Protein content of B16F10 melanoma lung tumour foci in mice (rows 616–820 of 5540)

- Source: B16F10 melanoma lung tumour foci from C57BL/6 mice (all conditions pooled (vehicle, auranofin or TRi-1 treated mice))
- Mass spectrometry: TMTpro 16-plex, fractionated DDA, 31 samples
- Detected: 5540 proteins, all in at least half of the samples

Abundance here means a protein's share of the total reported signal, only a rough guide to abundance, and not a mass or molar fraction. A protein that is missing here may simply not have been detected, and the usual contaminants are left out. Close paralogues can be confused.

gene,protein,abundance (%)
Rab14,Ras-related protein Rab-14,0.039
Hpcal1,Hippocalcin-like protein 1,0.039
Pip5k1c,Phosphatidylinositol 4-phosphate 5-kinase type-1 gamma,0.039
Gsta3,Glutathione S-transferase A3,0.039
Ckb,Creatine kinase B-type,0.039
Fubp1,Far upstream element-binding protein 1,0.039
Rps15a,Small ribosomal subunit protein uS8,0.039
Itga1,Integrin alpha-1,0.039
Rhog,Rho-related GTP-binding protein RhoG,0.039
Pls3,Plastin-3,0.039
Hsph1,Heat shock protein 105 kDa,0.039
Rab6a,Ras-related protein Rab-6A,0.039
Gusb,Beta-glucuronidase,0.039
Ctsz,Cathepsin Z,0.038
Aldh6a1,"Methylmalonate-semialdehyde/malonate-semialdehyde dehydrogenase [acylating], mitochondrial",0.038
H1-0,Histone H1.0,0.038
Srsf3,Serine/arginine-rich splicing factor 3,0.038
Pnp,Purine nucleoside phosphorylase,0.038
Tubb2a/Tubb2b,Tubulin beta-2A chain,0.038
Irgm1,Immunity-related GTPase family M protein 1,0.038
Top2a,DNA topoisomerase 2-alpha,0.038
Ppp1ca,Serine/threonine-protein phosphatase PP1-alpha catalytic subunit,0.038
Npepps,Puromycin-sensitive aminopeptidase,0.038
Cox7a2,"Cytochrome c oxidase subunit 7A2, mitochondrial",0.038
Dnaja1,DnaJ homolog subfamily A member 1,0.038
Cyp4b1,Cytochrome P450 4B1,0.038
Mapre1,Microtubule-associated protein RP/EB family member 1,0.038
Mprip,Myosin phosphatase Rho-interacting protein,0.038
Gtf2i,General transcription factor II-I,0.038
H6pd,GDH/6PGL endoplasmic bifunctional protein,0.038
Marcks,Myristoylated alanine-rich C-kinase substrate,0.038
Me1,NADP-dependent malic enzyme,0.038
Upf1,Regulator of nonsense transcripts 1,0.038
Nans,N-acetylneuraminate-9-phosphate synthase,0.038
Arhgap1,Rho GTPase-activating protein 1,0.038
Txn,Thioredoxin,0.038
H2-Aa,"H-2 class II histocompatibility antigen, A-Q alpha chain",0.038
Git1,ARF GTPase-activating protein GIT1,0.038
Rab2a,Ras-related protein Rab-2A,0.038
Fkbp3,Peptidyl-prolyl cis-trans isomerase FKBP3,0.037
Shmt2,"Serine hydroxymethyltransferase, mitochondrial",0.037
Hnrnpa1,Heterogeneous nuclear ribonucleoprotein A1,0.037
Snx1,Sorting nexin-1,0.037
Psmc5,26S proteasome regulatory subunit 8,0.037
Sh3bgrl,Adapter Sh3bgrl,0.037
Ndufa4,Cytochrome c oxidase subunit NDUFA4,0.037
Slc44a2,Choline transporter-like protein 2,0.037
Rtcb,RNA-splicing ligase RtcB homolog,0.037
Efhd2,EF-hand domain-containing protein D2,0.037
Eef1b,Elongation factor 1-beta,0.037
Atp5pd,"ATP synthase peripheral stalk subunit d, mitochondrial",0.037
Cse1l,Exportin-2,0.037
Mcam,Cell surface glycoprotein MUC18,0.037
Suclg1,"Succinate--CoA ligase [ADP/GDP-forming] subunit alpha, mitochondrial",0.037
Baz1b,Tyrosine-protein kinase BAZ1B,0.037
Myef2,Myelin expression factor 2,0.037
Ddx21,Nucleolar RNA helicase 2,0.037
Zyx,Zyxin,0.037
Snx2,Sorting nexin-2,0.036
Nherf1,Na(+)/H(+) exchange regulatory cofactor NHE-RF1,0.036
Eci1,"Enoyl-CoA delta isomerase 1, mitochondrial",0.036
Clic4,Chloride intracellular channel protein 4,0.036
Cbr1,Carbonyl reductase [NADPH] 1,0.036
Alyref,THO complex subunit 4,0.036
Chd4,Chromodomain-helicase-DNA-binding protein 4,0.036
Srrt,Serrate RNA effector molecule homolog,0.036
Iigp1,Interferon-inducible GTPase 1,0.036
Acadvl,"Very long-chain specific acyl-CoA dehydrogenase, mitochondrial",0.036
Gvin1,Interferon-induced very large GTPase 1,0.036
Ero1a,ERO1-like protein alpha,0.036
Fdps,Farnesyl pyrophosphate synthase,0.036
Xpnpep1,Xaa-Pro aminopeptidase 1,0.036
Cgn,Cingulin,0.036
Dhx15,ATP-dependent RNA helicase DHX15,0.036
Glg1,Golgi apparatus protein 1,0.036
Eif5a,Eukaryotic translation initiation factor 5A-1,0.036
Ptprc,Receptor-type tyrosine-protein phosphatase C,0.035
Ppp1cb,Serine/threonine-protein phosphatase PP1-beta catalytic subunit,0.035
Nomo1,BOS complex subunit NOMO1,0.035
Rbm14,RNA-binding protein 14,0.035
Igf2r,Cation-independent mannose-6-phosphate receptor,0.035
Sorbs3,Vinexin,0.035
Mapk1,Mitogen-activated protein kinase 1,0.035
Jup,Junction plakoglobin,0.035
Iap,IgE-binding protein,0.035
Srsf7,Serine/arginine-rich splicing factor 7,0.035
Rbmxl1,"RNA binding motif protein, X-linked-like-1",0.035
Qars1,Glutamine--tRNA ligase,0.035
Atp5po,"ATP synthase peripheral stalk subunit OSCP, mitochondrial",0.035
U2af2,Splicing factor U2AF 65 kDa subunit,0.035
Acin1,Apoptotic chromatin condensation inducer in the nucleus,0.035
Rbp1,Retinol-binding protein 1,0.034
Tst,Thiosulfate sulfurtransferase,0.034
Ahsa1,Activator of 90 kDa heat shock protein ATPase homolog 1,0.034
Cnn2,Calponin-2,0.034
Farp2,"FERM, ARHGEF and pleckstrin domain-containing protein 2",0.034
Rac1/Rac3,Ras-related C3 botulinum toxin substrate 1,0.034
Xpo1,Exportin-1,0.034
Tmsb10/Tmsb4x,Thymosin beta-10,0.034
Mtap,S-methyl-5'-thioadenosine phosphorylase,0.034
Psmd6,26S proteasome non-ATPase regulatory subunit 6,0.034
Tomm70,Mitochondrial import receptor subunit TOM70,0.034
Ppid,Peptidyl-prolyl cis-trans isomerase D,0.034
Smc3,Structural maintenance of chromosomes protein 3,0.034
Mars1,"Methionine--tRNA ligase, cytoplasmic",0.034
Ppl,Periplakin,0.034
Srsf6,Serine/arginine-rich splicing factor 6,0.033
Lrrc59,Leucine-rich repeat-containing protein 59,0.033
Tap2,Antigen peptide transporter 2,0.033
Rsu1,Ras suppressor protein 1,0.033
Mcm6,DNA replication licensing factor MCM6,0.033
Anxa11,Annexin A11,0.033
Ctbp1,C-terminal-binding protein 1,0.033
Septin2,Septin-2,0.033
Metap2,Methionine aminopeptidase 2,0.033
Echs1,"Enoyl-CoA hydratase, mitochondrial",0.033
Trnt1,"CCA tRNA nucleotidyltransferase 1, mitochondrial",0.033
Dpp3,Dipeptidyl peptidase 3,0.033
Actr1a,Alpha-centractin,0.033
Ptpn11,Tyrosine-protein phosphatase non-receptor type 11,0.033
Tfrc,Transferrin receptor protein 1,0.033
Gc,Vitamin D-binding protein,0.033
B2m,Beta-2-microglobulin,0.032
Itga8,Integrin alpha-8,0.032
Atp5pb,"ATP synthase peripheral stalk subunit b, mitochondrial",0.032
Adk,Adenosine kinase,0.032
Itga3,Integrin alpha-3,0.032
Hadh,"Hydroxyacyl-coenzyme A dehydrogenase, mitochondrial",0.032
Clta,Clathrin light chain A,0.032
Eif4h,Eukaryotic translation initiation factor 4H,0.032
Asah1,Acid ceramidase,0.032
Cad,Multifunctional protein CAD,0.032
Plg,Plasminogen,0.032
Arpc3,Actin-related protein 2/3 complex subunit 3,0.032
Gbp5,Guanylate-binding protein 5,0.032
Prkar2a,cAMP-dependent protein kinase type II-alpha regulatory subunit,0.032
Tns3,Tensin-3,0.032
Top1,DNA topoisomerase 1,0.032
Rpl24,Large ribosomal subunit protein eL24,0.032
Gnas,Guanine nucleotide-binding protein G(s) subunit alpha isoforms short,0.032
Tpp2,Tripeptidyl-peptidase 2,0.032
Col5a1,Collagen alpha-1(V) chain,0.032
Rpn2,Dolichyl-diphosphooligosaccharide--protein glycosyltransferase subunit 2,0.032
Sgpl1,Sphingosine-1-phosphate lyase 1,0.032
Nucb1,Nucleobindin-1,0.032
Ociad1,OCIA domain-containing protein 1,0.032
Capzb,F-actin-capping protein subunit beta,0.032
Rai14,Ankycorbin,0.032
Psmd4,26S proteasome non-ATPase regulatory subunit 4,0.032
Pacsin2,Protein kinase C and casein kinase substrate in neurons protein 2,0.032
Ptpa,Serine/threonine-protein phosphatase 2A activator,0.032
Slc25a12,"Electrogenic aspartate/glutamate antiporter SLC25A12, mitochondrial",0.031
Limch1,LIM and calponin homology domains-containing protein 1,0.031
Mcm4,DNA replication licensing factor MCM4,0.031
Rps21,Small ribosomal subunit protein eS21,0.031
Gpd2,"Glycerol-3-phosphate dehydrogenase, mitochondrial",0.031
Afdn,Afadin,0.031
Serbp1,SERPINE1 mRNA-binding protein 1,0.031
Arf1/Arf3,ADP-ribosylation factor 1,0.031
Gstt1,Glutathione S-transferase theta-1,0.031
Cdc42,Cell division control protein 42 homolog,0.031
Tyrp1,"5,6-dihydroxyindole-2-carboxylic acid oxidase",0.031
Calu,Calumenin,0.031
Eif3i,Eukaryotic translation initiation factor 3 subunit I,0.031
Srsf2,Serine/arginine-rich splicing factor 2,0.031
Psmc1,26S proteasome regulatory subunit 4,0.031
Mat2a,S-adenosylmethionine synthase isoform type-2,0.031
Ndufa9,"NADH dehydrogenase [ubiquinone] 1 alpha subcomplex subunit 9, mitochondrial",0.03
Mtch2,Mitochondrial carrier homolog 2,0.03
Mpp7,MAGUK p55 subfamily member 7,0.03
Fen1,Flap endonuclease 1,0.03
Uso1,General vesicular transport factor p115,0.03
Ppp3ca,Protein phosphatase 3 catalytic subunit alpha,0.03
Cstb,Cystatin-B,0.03
Rps6ka3,Ribosomal protein S6 kinase alpha-3,0.03
Sh3bgrl3,SH3 domain-binding glutamic acid-rich-like protein 3,0.03
Adss2,Adenylosuccinate synthetase isozyme 2,0.03
Eogt,EGF domain-specific O-linked N-acetylglucosamine transferase,0.03
Ube2n,Ubiquitin-conjugating enzyme E2 N,0.03
Stx12,Syntaxin-12,0.03
Thrap3,Thyroid hormone receptor-associated protein 3,0.03
Clic5,Chloride intracellular channel protein 5,0.03
Erp29,Endoplasmic reticulum resident protein 29,0.03
Nckap1,Nck-associated protein 1,0.03
Rps14,Small ribosomal subunit protein uS11,0.03
Vasp,Vasodilator-stimulated phosphoprotein,0.03
Coro7,Coronin-7,0.03
Caprin1,Caprin-1,0.03
Ppp2ca,Serine/threonine-protein phosphatase 2A catalytic subunit alpha isoform,0.03
Syne2,Nesprin-2,0.03
Api5,Apoptosis inhibitor 5,0.03
Chmp4b,Charged multivesicular body protein 4b,0.029
Acaca,Acetyl-CoA carboxylase 1,0.029
Rpl9,Large ribosomal subunit protein uL6,0.029
Ahcyl1,S-adenosylhomocysteine hydrolase-like protein 1,0.029
Eml2,Echinoderm microtubule-associated protein-like 2,0.029
Lman1,Protein ERGIC-53,0.029
Znf207,BUB3-interacting and GLEBS motif-containing protein ZNF207,0.029
Arcn1,Coatomer subunit delta,0.029
Ctsh,Pro-cathepsin H,0.029
Rpl12,Large ribosomal subunit protein uL11,0.029
Nnt,"NAD(P) transhydrogenase, mitochondrial",0.029
Hcfc1,Host cell factor 1,0.029
Plek,Pleckstrin,0.029
Smc1a,Structural maintenance of chromosomes protein 1A,0.029